Glycine max Apoptosis inhibitor 5 (LOC100800145) [I1KLR6]

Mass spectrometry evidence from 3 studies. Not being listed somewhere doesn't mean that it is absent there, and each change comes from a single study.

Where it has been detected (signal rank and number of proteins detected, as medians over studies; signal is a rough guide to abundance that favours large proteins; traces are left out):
* leaf | rank 2300 of 7200 (1 study)
* radicle | rank 1700 of 3100 (1 study)
* root | rank 3800 of 5500 (1 study)